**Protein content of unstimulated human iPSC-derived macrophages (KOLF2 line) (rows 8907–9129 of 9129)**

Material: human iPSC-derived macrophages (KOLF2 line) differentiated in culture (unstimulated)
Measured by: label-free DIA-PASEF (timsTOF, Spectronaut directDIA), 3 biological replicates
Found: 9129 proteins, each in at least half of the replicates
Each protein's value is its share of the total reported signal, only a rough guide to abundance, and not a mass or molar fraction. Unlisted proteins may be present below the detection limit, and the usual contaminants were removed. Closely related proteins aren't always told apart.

USP30 – Ubiquitin carboxyl-terminal hydrolase 30 | 1.6 ppm
ENO4 – Enolase 4 | 1.6 ppm
TERB1 – Telomere repeats-binding bouquet formation protein 1 | 1.5 ppm
TEX30 – Testis-expressed protein 30 | 1.5 ppm
BTBD19 – BTB/POZ domain-containing protein 19 | 1.5 ppm
CCDC88C – Protein Daple | 1.5 ppm
FSTL3 – Follistatin-related protein 3 | 1.5 ppm
ADAD1 – Adenosine deaminase domain-containing protein 1 | 1.5 ppm
POLI – DNA polymerase iota | 1.5 ppm
RAB40C – Ras-related protein Rab-40C | 1.5 ppm
PROS1 – Vitamin K-dependent protein S | 1.5 ppm
ADGRG6 – Adhesion G-protein coupled receptor G6 | 1.5 ppm
GTSE1 – G2 and S phase-expressed protein 1 | 1.5 ppm
CDR2L – Cerebellar degeneration-related protein 2-like | 1.5 ppm
SYT11 – Synaptotagmin-11 | 1.5 ppm
TPBGL – Trophoblast glycoprotein-like | 1.5 ppm
EVC2 – Limbin | 1.5 ppm
SUSD5 – Sushi domain-containing protein 5 | 1.5 ppm
CCDC117 – Coiled-coil domain-containing protein 117 | 1.5 ppm
FZD5 – Frizzled-5 | 1.5 ppm
SCARA3 – Scavenger receptor class A member 3 | 1.5 ppm
GRM6 – Metabotropic glutamate receptor 6 | 1.5 ppm
SGO2 – Shugoshin 2 | 1.5 ppm
ACVR2A – Activin receptor type-2A | 1.5 ppm
MRNIP – MRN complex-interacting protein | 1.5 ppm
SLC35A5 – UDP-sugar transporter protein SLC35A5 | 1.5 ppm
ZBED6 – Zinc finger BED domain-containing protein 6 | 1.5 ppm
CALB2 – Calretinin | 1.5 ppm
SDK1 – Protein sidekick-1 | 1.5 ppm
STOX2 – Storkhead-box protein 2 | 1.5 ppm
FARP2 – FERM, ARHGEF and pleckstrin domain-containing protein 2 | 1.5 ppm
ZNF273 – Zinc finger protein 273 | 1.5 ppm
FNDC1 – Fibronectin type III domain-containing protein 1 | 1.5 ppm
PHYHD1 – Phytanoyl-CoA dioxygenase domain-containing protein 1 | 1.5 ppm
MCOLN3 – Mucolipin-3 | 1.5 ppm
LRP12 – Low-density lipoprotein receptor-related protein 12 | 1.5 ppm
SSX2IP – Afadin- and alpha-actinin-binding protein | 1.5 ppm
NFATC4 – Nuclear factor of activated T-cells, cytoplasmic 4 | 1.5 ppm
SIGLEC11 – Sialic acid-binding Ig-like lectin 11 | 1.5 ppm
TPTE – Putative tyrosine-protein phosphatase TPTE | 1.5 ppm
ABCA2 – ATP-binding cassette sub-family A member 2 | 1.5 ppm
COL11A2 – Collagen alpha-2(XI) chain | 1.5 ppm
GEN1 – Flap endonuclease GEN homolog 1 | 1.5 ppm
PHLDA1 – Pleckstrin homology-like domain family A member 1 | 1.5 ppm
TRIM2 – Tripartite motif-containing protein 2 | 1.5 ppm
ESCO2 – N-acetyltransferase ESCO2 | 1.5 ppm
MOCS1 – Molybdenum cofactor biosynthesis protein 1 | 1.5 ppm
ZNF683 – Tissue-resident T-cell transcription regulator protein ZNF683 | 1.5 ppm
ZNF382 – Zinc finger protein 382 | 1.5 ppm
TBX3 – T-box transcription factor TBX3 | 1.5 ppm
CES1 – Liver carboxylesterase 1 | 1.5 ppm
ATP10D – Phospholipid-transporting ATPase VD | 1.5 ppm
MELK – Maternal embryonic leucine zipper kinase | 1.5 ppm
SMAD5 – Mothers against decapentaplegic homolog 5 | 1.5 ppm
SHOC1 – Protein shortage in chiasmata 1 ortholog | 1.5 ppm
ARRDC3 – Arrestin domain-containing protein 3 | 1.5 ppm
PBX3 – Pre-B-cell leukemia transcription factor 3 | 1.5 ppm
ZNF615 – Zinc finger protein 615 | 1.5 ppm
SIGLEC12 – Sialic acid-binding Ig-like lectin 12 | 1.5 ppm
STARD8 – StAR-related lipid transfer protein 8 | 1.5 ppm
TMEM200A – Transmembrane protein 200A | 1.5 ppm
MSANTD2 – Myb/SANT-like DNA-binding domain-containing protein 2 | 1.5 ppm
ULK2 – Serine/threonine-protein kinase ULK2 | 1.5 ppm
YAF2 – YY1-associated factor 2 | 1.4 ppm
ARHGEF10 – Rho guanine nucleotide exchange factor 10 | 1.4 ppm
FAM219B – Protein FAM219B | 1.4 ppm
KNL1 – Outer kinetochore KNL1 complex subunit KNL1 | 1.4 ppm
MYRF – Myelin regulatory factor | 1.4 ppm
TFPT – TCF3 fusion partner | 1.4 ppm
S100A12 – Protein S100-A12 | 1.4 ppm
LRRC32 – Transforming growth factor beta activator LRRC32 | 1.4 ppm
SAT1 – Diamine acetyltransferase 1 | 1.4 ppm
TFAP4 – Transcription factor AP-4 | 1.4 ppm
HIP1R – Huntingtin-interacting protein 1-related protein | 1.4 ppm
CLOCK – Circadian locomoter output cycles protein kaput | 1.4 ppm
ZNF768 – Zinc finger protein 768 | 1.4 ppm
CXADR – Coxsackievirus and adenovirus receptor | 1.4 ppm
RNF139 – E3 ubiquitin-protein ligase RNF139 | 1.4 ppm
SERPINB10 – Serpin B10 | 1.4 ppm
DACT1 – Dapper homolog 1 | 1.4 ppm
CXCL2 – C-X-C motif chemokine 2 | 1.4 ppm
ZDHHC21 – Palmitoyltransferase ZDHHC21 | 1.4 ppm
KIAA1217 – Sickle tail protein homolog | 1.4 ppm
NT5C3B – 7-methylguanosine phosphate-specific 5'-nucleotidase | 1.4 ppm
RGS3 – Regulator of G-protein signaling 3 | 1.4 ppm
PIM1 – Serine/threonine-protein kinase pim-1 | 1.4 ppm
AMOTL2 – Angiomotin-like protein 2 | 1.4 ppm
IGFBP2 – Insulin-like growth factor-binding protein 2 | 1.4 ppm
ASPM – Abnormal spindle-like microcephaly-associated protein | 1.4 ppm
SP2 – Transcription factor Sp2 | 1.4 ppm
FLVCR1 – Choline/ethanolamine transporter FLVCR1 | 1.4 ppm
CDC6 – Cell division control protein 6 homolog | 1.4 ppm
TSHZ3 – Teashirt homolog 3 | 1.4 ppm
FCAMR – High affinity immunoglobulin alpha and immunoglobulin mu Fc receptor | 1.4 ppm
NPR2 – Atrial natriuretic peptide receptor 2 | 1.4 ppm
PLCB1 – 1-phosphatidylinositol 4,5-bisphosphate phosphodiesterase beta-1 | 1.4 ppm
AGGF1 – Angiogenic factor with G patch and FHA domains 1 | 1.4 ppm
CASS4 – Cas scaffolding protein family member 4 | 1.4 ppm
VWA3B – von Willebrand factor A domain-containing protein 3B | 1.4 ppm
JMJD4 – 2-oxoglutarate and iron-dependent oxygenase JMJD4 | 1.4 ppm
TRMT9B – Probable tRNA methyltransferase 9B | 1.4 ppm
ACOXL – Acyl-coenzyme A oxidase-like protein | 1.4 ppm
SPINT1 – Kunitz-type protease inhibitor 1 | 1.4 ppm
VEGFA – Vascular endothelial growth factor A, long form | 1.4 ppm
BCL6 – B-cell lymphoma 6 protein | 1.4 ppm
LRCH2 – Leucine-rich repeat and calponin homology domain-containing protein 2 | 1.4 ppm
SEMA3A – Semaphorin-3A | 1.4 ppm
ELK1 – ETS domain-containing protein Elk-1 | 1.4 ppm
SLC39A6 – Zinc transporter ZIP6 | 1.4 ppm
JAM2 – Junctional adhesion molecule B | 1.4 ppm
CFHR5 – Complement factor H-related protein 5 | 1.4 ppm
UVSSA – UV-stimulated scaffold protein A | 1.4 ppm
NPAT – Protein NPAT | 1.4 ppm
IL12B – Interleukin-12 subunit beta | 1.4 ppm
SCARF2 – Scavenger receptor class F member 2 | 1.4 ppm
CDH10 – Cadherin-10 | 1.4 ppm
PTPRS – Receptor-type tyrosine-protein phosphatase S | 1.4 ppm
CACNA1A – Voltage-dependent P/Q-type calcium channel subunit alpha-1A | 1.4 ppm
BRSK2 – Serine/threonine-protein kinase BRSK2 | 1.4 ppm
BHLHE40 – Class E basic helix-loop-helix protein 40 | 1.4 ppm
TMEM184B – Transmembrane protein 184B | 1.4 ppm
CACNA1C – Voltage-dependent L-type calcium channel subunit alpha-1C | 1.4 ppm
NECTIN4 – Nectin-4 | 1.4 ppm
PIK3R6 – Phosphoinositide 3-kinase regulatory subunit 6 | 1.4 ppm
GADD45B – Growth arrest and DNA damage-inducible protein GADD45 beta | 1.4 ppm
CYFIP2 – Cytoplasmic FMR1-interacting protein 2 | 1.4 ppm
SREK1IP1 – Protein SREK1IP1 | 1.4 ppm
PRSS23 – Serine protease 23 | 1.4 ppm
MSRB3 – Methionine-R-sulfoxide reductase B3 | 1.4 ppm
CASZ1 – Zinc finger protein castor homolog 1 | 1.4 ppm
PPM1K – Protein phosphatase Mn(2+)-dependent 1K | 1.4 ppm
FAM13A – Protein FAM13A | 1.4 ppm
SLC35F5 – Solute carrier family 35 member F5 | 1.4 ppm
SPRY2 – Protein sprouty homolog 2 | 1.3 ppm
ZBTB10 – Zinc finger and BTB domain-containing protein 10 | 1.3 ppm
UNC80 – Protein unc-80 homolog | 1.3 ppm
SORBS1 – Sorbin and SH3 domain-containing protein 1 | 1.3 ppm
MAGEA4 – Melanoma-associated antigen 4 | 1.3 ppm
LTBP2 – Latent-transforming growth factor beta-binding protein 2 | 1.3 ppm
IL15RA – Interleukin-15 receptor subunit alpha | 1.3 ppm
ZNF365 – Protein ZNF365 | 1.3 ppm
IL36G – Interleukin-36 gamma | 1.3 ppm
BUB1 – Mitotic checkpoint serine/threonine-protein kinase BUB1 | 1.3 ppm
XIRP1 – Xin actin-binding repeat-containing protein 1 | 1.3 ppm
ZNF761 – Zinc finger protein 761 | 1.3 ppm
CENATAC – Centrosomal AT-AC splicing factor | 1.3 ppm
BTBD16 – BTB/POZ domain-containing protein 16 | 1.3 ppm
ASTN1 – Astrotactin-1 | 1.3 ppm
ATG4D – Cysteine protease ATG4D | 1.3 ppm
TNFRSF10A – Tumor necrosis factor receptor superfamily member 10A | 1.3 ppm
CCNE1 – G1/S-specific cyclin-E1 | 1.3 ppm
DUSP1 – Dual specificity protein phosphatase 1 | 1.3 ppm
CCL3L1 – C-C motif chemokine 3-like 1 | 1.3 ppm
DPH7 – Diphthine methyltransferase | 1.3 ppm
JAG1 – Protein jagged-1 | 1.3 ppm
CENPH – Centromere protein H | 1.3 ppm
MIER2 – Mesoderm induction early response protein 2 | 1.3 ppm
IRF4 – Interferon regulatory factor 4 | 1.3 ppm
CCL8 – C-C motif chemokine 8 | 1.3 ppm
PAWR – PRKC apoptosis WT1 regulator protein | 1.3 ppm
LAMA4 – Laminin subunit alpha-4 | 1.3 ppm
ZKSCAN2 – Zinc finger protein with KRAB and SCAN domains 2 | 1.3 ppm
AFAP1L2 – Actin filament-associated protein 1-like 2 | 1.3 ppm
CES1P1 – Putative inactive carboxylesterase 4 | 1.3 ppm
CAPN14 – Calpain-14 | 1.3 ppm
CCDC85A – Coiled-coil domain-containing protein 85A | 1.3 ppm
SOCS3 – Suppressor of cytokine signaling 3 | 1.3 ppm
PGBD1 – PiggyBac transposable element-derived protein 1 | 1.3 ppm
SLC38A5 – Sodium-coupled neutral amino acid transporter 5 | 1.3 ppm
PCNX4 – Pecanex-like protein 4 | 1.3 ppm
BMAL2 – Basic helix-loop-helix ARNT-like protein 2 | 1.3 ppm
PIMREG – Protein PIMREG | 1.3 ppm
SULT1C3 – Sulfotransferase 1C3 | 1.3 ppm
IRF6 – Interferon regulatory factor 6 | 1.3 ppm
MLLT3 – Protein AF-9 | 1.3 ppm
SLC45A2 – Membrane-associated transporter protein | 1.3 ppm
EURL – Protein EURL homolog | 1.3 ppm
DYNC2LI1 – Cytoplasmic dynein 2 light intermediate chain 1 | 1.3 ppm
ZNF7 – Zinc finger protein 7 | 1.3 ppm
TRIM8 – E3 ubiquitin-protein ligase TRIM8 | 1.3 ppm
PRKCZ – Protein kinase C zeta type | 1.3 ppm
MMP8 – Neutrophil collagenase | 1.3 ppm
FEM1A – Protein fem-1 homolog A | 1.3 ppm
CHRDL1 – Chordin-like protein 1 | 1.3 ppm
CSF3R – Granulocyte colony-stimulating factor receptor | 1.3 ppm
ADM – Pro-adrenomedullin | 1.2 ppm
FCRLA – Fc receptor-like A | 1.2 ppm
GPATCH2 – G patch domain-containing protein 2 | 1.2 ppm
RASGEF1B – Ras-GEF domain-containing family member 1B | 1.2 ppm
NFE2L3 – Nuclear factor erythroid 2-related factor 3 | 1.2 ppm
GK5 – Glycerol kinase 5 | 1.2 ppm
ZNF397 – Zinc finger protein 397 | 1.2 ppm
CLEC12A – C-type lectin domain family 12 member A | 1.2 ppm
ZNF460 – Zinc finger protein 460 | 1.2 ppm
LGALSL – Galectin-related protein | 1.2 ppm
PPBP – Platelet basic protein | 1.2 ppm
NFIL3 – Nuclear factor interleukin-3-regulated protein | 1.2 ppm
PRKCH – Protein kinase C eta type | 1.2 ppm
SLC30A8 – Proton-coupled zinc antiporter SLC30A8 | 1.2 ppm
NHSL3 – NHS-like protein 3 | 1.2 ppm
NLRP1 – NACHT, LRR and PYD domains-containing protein 1 | 1.2 ppm
MID1 – E3 ubiquitin-protein ligase Midline-1 | 1.2 ppm
ADGRB3 – Adhesion G protein-coupled receptor B3 | 1.2 ppm
VANGL1 – Vang-like protein 1 | 1.2 ppm
LBP – Lipopolysaccharide-binding protein | 1.2 ppm
AMOTL1 – Angiomotin-like protein 1 | 1.2 ppm
MEGF9 – Multiple epidermal growth factor-like domains protein 9 | 1.2 ppm
C6orf132 – Uncharacterized protein C6orf132 | 1.2 ppm
CSF2RB – Cytokine receptor common subunit beta | 1.2 ppm
ATP7B – Copper-transporting ATPase 2 | 1.2 ppm
ARK2N – Protein ARK2N | 1.2 ppm
ABLIM1 – Actin-binding LIM protein 1 | 1.2 ppm
DUSP5 – Dual specificity protein phosphatase 5 | 1.2 ppm
FEM1C – Protein fem-1 homolog C | 1.2 ppm
MYRFL – Myelin regulatory factor-like protein | 1.2 ppm
R3HDM2 – R3H domain-containing protein 2 | 1.1 ppm
TIMD4 – T-cell immunoglobulin and mucin domain-containing protein 4 | 1.1 ppm
TRIM44 – Tripartite motif-containing protein 44 | 1.1 ppm
GZF1 – GDNF-inducible zinc finger protein 1 | 1.1 ppm
CD69 – Early activation antigen CD69 | 1.1 ppm
ZNF677 – Zinc finger protein 677 | 1.1 ppm
SIX6OS1 – Protein SIX6OS1 | 1.1 ppm
BBS1 – BBSome complex member BBS1 | 1.1 ppm